Homo sapiens Growth hormone-inducible transmembrane protein (GHITM) (entries 1 to 243 of 729)

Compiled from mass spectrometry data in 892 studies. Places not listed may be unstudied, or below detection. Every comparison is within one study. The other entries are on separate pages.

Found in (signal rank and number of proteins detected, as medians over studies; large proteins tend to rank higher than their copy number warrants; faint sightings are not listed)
• MFM223 and MDA-MB-231 cells — no. 450 of 6900 (1 study)
• OVSAHO cells — no. 400 of 5000 (1 study)
• prostate tumor orthograft (Homo sapiens with Mus musculus) — no. 340 of 3000 (1 study)
• KM12SM cells — no. 520 of 6700 (1 study)
• sperm — no. 530 of 4000 (7 studies, 300 to 1900)
• occipital artery — no. 540 of 4200 (1 study)
• CaOV3 cells — no. 630 of 5000 (1 study)
• SW620 cells — no. 760 of 6800 (3 studies, 490 to 1600)
• jejunal enterocytes — no. 750 of 6200 (1 study)
• NIH:OVCAR-3 cells — no. 690 of 4900 (1 study)
• temporal artery — no. 680 of 4200 (1 study)
• JHOC-5 cells — no. 870 of 6900 (2 studies, 820 to 930)
• IMR-90 cells — no. 920 of 7500 (1 study)
• myocardium — no. 570 of 2800 (1 study)
• KM12C cells — no. 890 of 6800 (1 study)
• LS174T cells — no. 850 of 6000 (1 study)
• H460 cells — no. 770 of 4800 (2 studies, 600 to 940)
• interventricular septum — no. 830 of 5400 (1 study)
• anterior lens capsule — no. 870 of 5500 (1 study)
• BE(2)-C cells — no. 1000 of 7400 (1 study)
• trophectoderm-like cells — no. 1100 of 8600 (1 study)
• right atrial appendage — no. 790 of 3900 (1 study)
• skin tumor — no. 1000 of 6500 (1 study)
• HMy2.C1R cells — no. 1100 of 7700 (1 study)
• intestinal organoid monolayers (Homo sapiens with microbial community) — no. 1000 of 6300 (1 study)
• cultured cancer cells — no. 1200 of 8300 (1 study)
• heart — no. 870 of 4200 (3 studies, 500 to 950)
• IGROV1 cells — no. 960 of 5200 (1 study)
• soleus muscle — no. 940 of 4700 (2 studies, 930 to 940)
• prostate cancer organoids — no. 1200 of 7100 (1 study)
• ES-2 cells — no. 980 of 4800 (1 study)
• kidney cortex — no. 980 of 4600 (2 studies, 670 to 1300)
• HEK293 Flp-In cells — no. 1300 of 8400 (1 study)
• imBMEP-A cells — no. 880 of 3500 (1 study)
• left ventricle — no. 1100 of 5000 (5 studies, 320 to 2900)
• brain — no. 1100 of 5500 (2 studies, 920 to 1300)
• pancreatic cancer cells — no. 1200 of 5900 (2 studies, 1000 to 1300)
• liver metastasis — no. 1300 of 7000 (1 study)
• Purkinje cells — no. 880 of 3400 (1 study)
• KM12 cells — no. 1300 of 6700 (1 study)
• NCI-H292 cells — no. 1200 of 6000 (1 study)
• thoracic aorta — no. 1300 of 6800 (1 study)
• LPS141 cells — no. 1300 of 6600 (1 study)
• colorectal cancer organoids — no. 1200 of 6200 (1 study)
• Burkitt lymphoma tumor — no. 1100 of 4900 (1 study)
• CD4+ CAR-T cells — no. 1100 of 5100 (1 study)
• UM-UC-3 cells — no. 1100 of 5200 (1 study)
• CD4+ T cells — no. 1400 of 7700 (2 studies, 390 to 2400)
• EA.hy926 cells — no. 1400 of 7900 (2 studies, 1200 to 1600)
• MDA-MB-435 cells — no. 710 of 2000 (1 study)
• BEAS-2B cells — no. 1100 of 4400 (2 studies, 670 to 1500)
• K562 cells — no. 1300 of 6200 (18 studies, middle half 980 to 1600)
• embryonic stem cells — no. 1400 of 7200 (3 studies, 1000 to 3800)
• bile duct — no. 1100 of 4600 (1 study)
• colon goblet cells — no. 1400 of 6800 (1 study)
• KURAMOCHI cells — no. 1200 of 5100 (1 study)
• prostate cancer cells — no. 1600 of 8400 (2 studies, 1400 to 1700)
• Flp-In T-REx 293 cells — no. 1600 of 8300 (1 study)
• urothelial tumor cells — no. 1000 of 3700 (1 study)
• proximal tubular epithelial cells — no. 1400 of 6400 (1 study)
• LNCaP cells — no. 1400 of 6100 (6 studies, 510 to 3500)
• urothelial tumoroids — no. 1100 of 3800 (1 study)
• MKN45 cells — no. 880 of 2400 (1 study)
• DU145 cells — no. 1400 of 6200 (2 studies, 1200 to 1600)
• liver spheroids — no. 1100 of 3700 (2 studies, 920 to 1300)
• adipocytes — no. 1100 of 3700 (2 studies, 950 to 1300)
• SK-MEL-2 cells — no. 1500 of 6600 (1 study)
• intermediate monocytes — no. 1200 of 4100 (1 study)
• NCI-H1975 cells — no. 1400 of 5500 (2 studies, 1300 to 1500)
• iPSC-derived endothelial cells — no. 1500 of 6700 (1 study)
• RMG-1 cells — no. 940 of 2500 (1 study)
• bladder cancer cell lines — no. 1300 of 4900 (1 study)
• kidney tubulointerstitium — no. 1500 of 6800 (1 study)
• olfactory bulb — no. 1100 of 3300 (1 study)
• kidney tubules — no. 1300 of 5000 (1 study)
• T47D cells — no. 1400 of 5600 (5 studies, 1300 to 2300)
• skeletal muscle — no. 1000 of 2800 (8 studies, middle half 880 to 1200)
• jejunal mucosa — no. 1600 of 6400 (1 study)
• SW480 cells — no. 1700 of 7400 (6 studies, 620 to 2600)
• AC16 cells — no. 1600 of 6500 (2 studies, 1400 to 1800)
• iPSC-derived dopaminergic neurons — no. 1900 of 8800 (1 study)
• AMO-1 cells — no. 1500 of 5300 (1 study)
• SNU-C5 cells (Homo sapiens with Escherichia coli) — no. 1900 of 9100 (1 study)
• KMS-34 cells — no. 1400 of 4700 (1 study)
• brainstem — no. 1300 of 4000 (1 study)
• adrenal gland — no. 1700 of 6900 (2 studies, 1600 to 1800)
• dermal microvascular endothelial cells — no. 1700 of 6700 (2 studies, 1600 to 1800)
• neural progenitor cells — no. 1800 of 7300 (3 studies, 1400 to 2500)
• 22Rv1 cells — no. 1600 of 6000 (5 studies, 660 to 3300)
• LS1034 cells — no. 1800 of 7900 (1 study)
• iPSC-derived macrophages — no. 1400 of 4500 (4 studies, 670 to 3200)
• heart left ventricle — no. 1500 of 5500 (3 studies, 1100 to 1900)
• hepatic stellate cells — no. 1700 of 6400 (1 study)
• left ventricle myocardium — no. 1100 of 2700 (2 studies, 510 to 1700)
• N/TERT-1 keratinocytes — no. 1800 of 6900 (1 study)
• HAP1 cells — no. 1800 of 7100 (9 studies, middle half 1600 to 2400)
• Calu-3 cells — no. 1800 of 7400 (2 studies, 1700 to 2000)
• primary hepatocytes — no. 1600 of 5400 (2 studies, 1100 to 2000)
• Caco-2 cells — no. 1500 of 4900 (6 studies, 940 to 3000)
• MUTZ-3 cells — no. 1400 of 4200 (1 study)
• SNU-C5 cells — no. 1900 of 8000 (1 study)
• cancer cell lines — no. 1800 of 6600 (1 study)
• hepatocyte spheroids — no. 1200 of 3200 (3 studies, 1100 to 1400)
• iPSC-derived cardiomyocytes — no. 1200 of 3300 (5 studies, 950 to 2000)
• skin-derived mast cells — no. 1400 of 4100 (1 study)
• colorectal adenoma — no. 1600 of 5200 (2 studies, 1300 to 1800)
• hepatocytes — no. 1300 of 3500 (7 studies, 930 to 2100)
• Huh1 cells — no. 1700 of 5900 (2 studies, 1400 to 1900)
• olfactory mucosa — no. 1300 of 3300 (1 study)
• colorectal tumor — no. 1700 of 6100 (3 studies, 1100 to 2200)
• hepatocyte-like cells — no. 1300 of 3300 (1 study)
• skin — no. 1500 of 4700 (5 studies, 1500 to 1900)
• HEK293 cells — no. 1800 of 6800 (37 studies, middle half 1500 to 2600)
• kidney — no. 1300 of 3200 (5 studies, 640 to 1700)
• U-87 MG cells — no. 1900 of 7400 (3 studies, 1700 to 3100)
• mobilized peripheral blood CD34+ cells — no. 2000 of 8300 (1 study)
• A431 cells — no. 1800 of 6200 (4 studies, 1400 to 2600)
• A549 cells (Homo sapiens with Simian adenovirus Y25 with Severe acute respiratory syndrome coronavirus 2) — no. 1800 of 6400 (1 study)
• OE33 cells — no. 1700 of 5500 (1 study)
• BT12 cells — no. 1100 of 2400 (1 study)
• colon — no. 1500 of 4400 (5 studies, 980 to 3000)
• Hs 578T cells — no. 1700 of 5800 (1 study)
• SK-OV-3 cells — no. 1600 of 4900 (2 studies, 830 to 2300)
• MCF10A cells — no. 1800 of 6000 (8 studies, middle half 900 to 2200)
• intrahepatic cholangiocarcinoma cell lines — no. 1200 of 2700 (1 study)
• differentiated neural progenitor cells — no. 1800 of 5900 (1 study)
• SW1463 cells — no. 2100 of 8600 (1 study)
• SK-MEL-147 cells — no. 2100 of 8000 (1 study)
• iPSC-derived microglia — no. 1900 of 6500 (3 studies, 1500 to 2600)
• LX-2 cells — no. 2000 of 7300 (2 studies, 1400 to 2600)
• Panc-1 cells — no. 1900 of 6600 (5 studies, 1400 to 4700)
• HaCaT cells — no. 2100 of 8400 (3 studies, 1900 to 3600)
• Caco-2 cells (Homo sapiens with Severe acute respiratory syndrome coronavirus 2) — no. 1700 of 5200 (3 studies, 1700 to 2100)
• iPSC-derived cardioids — no. 1600 of 4600 (1 study)
• cervical squamous cell carcinoma cells — no. 1900 of 6300 (1 study)
• metastatic pancreatic ductal adenocarcinoma tumor — no. 2000 of 7000 (1 study)
• epidermal keratinocytes — no. 1400 of 3400 (2 studies, 670 to 2100)
• PSN1 cells — no. 2200 of 8900 (1 study)
• fibroblasts — no. 1800 of 5700 (4 studies, 760 to 4200)
• small airway — no. 1200 of 2600 (1 study)
• RPMI-8226 cells — no. 1900 of 6200 (2 studies, 1600 to 2200)
• NB1 cells — no. 2200 of 8300 (2 studies, 1200 to 3200)
• monocyte-derived macrophages — no. 1800 of 5700 (6 studies, 770 to 2300)
• breast tumor — no. 1800 of 5700 (2 studies, 1200 to 2400)
• HepG2 cells — no. 2100 of 7700 (13 studies, middle half 1600 to 2600)
• liver — no. 1700 of 4800 (16 studies, middle half 1300 to 2000)
• AML cells — no. 1900 of 6000 (3 studies, 1100 to 3300)
• prefrontal cortex — no. 2200 of 8500 (1 study)
• microglia — no. 2100 of 7200 (1 study)
• NUGC-4 cells — no. 1200 of 2300 (1 study)
• Capan-2 cells — no. 1700 of 4900 (1 study)
• breast cell lines — no. 1200 of 2300 (1 study)
• A375R cells — no. 1800 of 5600 (1 study)
• umbilical vein endothelial cells — no. 1800 of 5600 (2 studies, 1800 to 1900)
• C3A cells — no. 1400 of 3400 (1 study)
• MCF-7 cells — no. 2000 of 6700 (16 studies, middle half 1400 to 2700)
• skeletal muscle fibers — no. 1200 of 2300 (4 studies, 760 to 1600)
• temporal cortex — no. 1700 of 4800 (2 studies, 1200 to 2200)
• 3D bone model — no. 1400 of 3300 (1 study)
• honeycomb cyst airway — no. 1500 of 3500 (1 study)
• 293T cells — no. 2200 of 7600 (1 study)
• leukemic stem/progenitor cells — no. 2200 of 7800 (1 study)
• valve interstitial cells — no. 2200 of 7600 (1 study)
• head and neck squamous cell carcinoma tumor — no. 2400 of 9200 (1 study)
• macrophages — no. 1500 of 3600 (2 studies, 1100 to 1900)
• MV4-11 cells — no. 2100 of 7400 (3 studies, 1300 to 3400)
• HFF-1 cells — no. 2100 of 7200 (2 studies, 1600 to 2700)
• T-REx-293 cells — no. 2100 of 7100 (2 studies, 1700 to 2500)
• H1975 cells — no. 1400 of 3000 (1 study)
• MCF7 and T47D cells — no. 2200 of 7400 (1 study)
• 293T cells (Homo sapiens with Severe acute respiratory syndrome coronavirus 2) — no. 2200 of 7600 (1 study)
• OPM-2 cells — no. 2300 of 8100 (1 study)
• peripheral blood AML blasts — no. 1900 of 5500 (1 study)
• pericytes — no. 2100 of 6500 (1 study)
• jejunal enteroids — no. 2100 of 6700 (1 study)
• A375 cells — no. 2000 of 6100 (11 studies, middle half 1900 to 2900)
• peripheral blood leukemia cells — no. 1900 of 5600 (3 studies, 1900 to 2000)
• bone marrow mesenchymal stromal cells — no. 1800 of 4800 (2 studies, 1100 to 2500)
• DLD-1 cells — no. 2100 of 6600 (5 studies, 1400 to 3600)
• Calu-3 cells (Homo sapiens with Severe acute respiratory syndrome coronavirus 2) — no. 2200 of 7400 (4 studies, 1500 to 3200)
• U251 cells — no. 2100 of 6600 (2 studies, 1300 to 3000)
• chronic lymphocytic leukemia cells — no. 1700 of 4000 (2 studies, 1600 to 1700)
• H4 neuroglioma cells — no. 1500 of 3500 (1 study)
• LS180 cells — no. 2700 of 11000 (1 study)
• lung adenocarcinoma cells — no. 2200 of 7100 (2 studies, 2000 to 2400)
• BLM cells — no. 2300 of 7700 (1 study)
• Panc 10.05 cells — no. 1900 of 5500 (1 study)
• NCI-H2030 cells — no. 2000 of 5600 (2 studies, 1300 to 2600)
• cerebellum — no. 1600 of 3700 (2 studies, 1300 to 2000)
• tumor pericytes — no. 2000 of 5600 (1 study)
• EGI-1 cells — no. 2000 of 5800 (1 study)
• iPSC-derived midbrain dopaminergic neurons — no. 2200 of 6800 (2 studies, 1900 to 2500)
• HSC-6 cells — no. 1500 of 3200 (1 study)
• MDA-MB-231 cells — no. 1900 of 4900 (22 studies, middle half 1600 to 2400)
• A2780 cells — no. 2300 of 7300 (3 studies, 670 to 4200)
• aortic valve — no. 1700 of 3800 (1 study)
• H1299 cells — no. 2300 of 7500 (2 studies, 2200 to 2500)
• lymphoblastoid cells — no. 1600 of 3600 (2 studies, 1400 to 1800)
• ovarian tumor — no. 2300 of 7300 (3 studies, 1200 to 2900)
• MIA PaCa-2 cells — no. 2100 of 6100 (9 studies, middle half 1500 to 2300)
• T cells — no. 1800 of 4200 (6 studies, 1500 to 2100)
• pluripotent stem cells — no. 2000 of 5600 (1 study)
• oocytes — no. 1200 of 1900 (1 study)
• B cells — no. 1800 of 4400 (2 studies, 1300 to 2300)
• iPSC-derived neurons — no. 2300 of 6900 (5 studies, 2100 to 2500)
• retinal pigment epithelium — no. 2300 of 7100 (1 study)
• MM.1S cells — no. 2100 of 5600 (6 studies, 1300 to 5300)
• peripheral blood mononuclear cells — no. 2100 of 5700 (4 studies, 1000 to 2900)
• HL-60 cells — no. 2100 of 5500 (2 studies, 1400 to 2700)
• Huh7 cells (Homo sapiens with Severe acute respiratory syndrome coronavirus 2) — no. 2400 of 7600 (1 study)
• iPSC-derived neuronal cells — no. 2400 of 7600 (1 study)
• CuFi-5 cells — no. 1700 of 3700 (1 study)
• BT-549 cells — no. 2300 of 7000 (3 studies, 2200 to 4600)
• Huh7 cells — no. 2400 of 7400 (9 studies, middle half 1500 to 3200)
• 1411H cells — no. 1300 of 2100 (1 study)
• pancreatic cancer cell lines — no. 1700 of 3500 (1 study)
• GP2d cells — no. 2200 of 6200 (1 study)
• ascending colon — no. 1300 of 2300 (1 study)
• Merkel cell carcinoma xenograft tumor (Homo sapiens with Mus musculus) — no. 2900 of 11000 (1 study)
• bone marrow — no. 1700 of 3800 (2 studies, 860 to 2600)
• PNT1A cells — no. 2100 of 5300 (1 study)
• transplanted colon organoids — no. 1900 of 4700 (1 study)
• PEO1 cells — no. 2200 of 6300 (1 study)
• CD8+ CAR-T cells — no. 2300 of 6400 (1 study)
• craniopharyngioma — no. 1700 of 3600 (1 study)
• iPSC-derived astrocytes — no. 2400 of 6900 (3 studies, 2000 to 4100)
• colon mucosa — no. 1900 of 4600 (2 studies, 1700 to 2100)
• ERα-CALUX cells — no. 2000 of 4700 (1 study)
• TEX cells — no. 2300 of 6800 (1 study)
• HT-29 cells — no. 2500 of 7500 (5 studies, 350 to 3200)
• Expi293F cells — no. 1700 of 3400 (1 study)
• granulosa cells — no. 2200 of 5700 (1 study)
• LGG275 astrocytoma cells — no. 2100 of 5300 (1 study)
• THP-1 macrophages — no. 2100 of 5500 (6 studies, 1600 to 4200)
• HPNE cells — no. 2000 of 4900 (1 study)
• U2OS cells — no. 2300 of 6400 (13 studies, middle half 1700 to 2400)
• double-positive cells — no. 2200 of 5800 (1 study)
• MDA-MB-468 cells — no. 2300 of 6200 (4 studies, 1100 to 2500)
• CD8+ T cells — no. 1400 of 2500 (2 studies, 1100 to 1800)
• ovarian carcinoma — no. 1900 of 4400 (1 study)
• HEK293T cells — no. 2300 of 6300 (26 studies, middle half 1900 to 2700)
• neurons — no. 2200 of 5800 (1 study)
• BT-474 cells — no. 2600 of 7700 (2 studies, 2400 to 2700)